LOC106781327 – Isoform of A0A9L0T441, Equ c 2 allergen in Equus caballus

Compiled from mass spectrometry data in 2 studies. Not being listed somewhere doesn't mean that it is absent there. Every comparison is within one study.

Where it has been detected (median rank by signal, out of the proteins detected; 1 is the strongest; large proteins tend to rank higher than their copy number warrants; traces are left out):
  common digital extensor tendon; no. 1000 of 3800 (1 study)
  superficial digital flexor tendon; no. 1400 of 4600 (1 study)
  left ventricle; no. 1200 of 2700 (1 study)
  left atrium; no. 2100 of 3100 (1 study)